**Coatomer subunit gamma (LOC100814149), Glycine max**

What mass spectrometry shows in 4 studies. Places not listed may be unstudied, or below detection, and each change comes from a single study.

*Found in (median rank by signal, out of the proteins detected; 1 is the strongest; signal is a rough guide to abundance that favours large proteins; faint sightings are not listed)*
* leaf	rank 880 of 1900 (1 study)
* radicle	rank 1500 of 3100 (1 study)
* seed	rank 1700 of 3500 (1 study)
* root	rank 3300 of 5500 (1 study)